# TNFSF15 (Tumor necrosis factor ligand superfamily member 15) in Homo sapiens

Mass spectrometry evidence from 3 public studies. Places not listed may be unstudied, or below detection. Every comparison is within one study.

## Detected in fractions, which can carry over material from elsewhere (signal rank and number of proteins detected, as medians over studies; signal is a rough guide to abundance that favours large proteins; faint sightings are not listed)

LS1034 cells, culture medium | no. 1300 of 5700 (1 study)

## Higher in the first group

LPS and flagellin (3 h) vs untreated — preterm infant-derived intestinal epithelial organoid monolayers — 1.9x (n=30)
palbociclib (7 days) vs DMSO, in serum-containing medium — human MDA-MB-231 breast cancer cells — 3.3x (n=2)
palbociclib (7 days) vs DMSO, serum-free medium for the last 24 h — human MDA-MB-231 breast cancer cells — 1.9x (n=3)
palbociclib (7 days) vs DMSO — serum-free culture medium of human MDA-MB-231 breast cancer cells — 2.8x (n=3)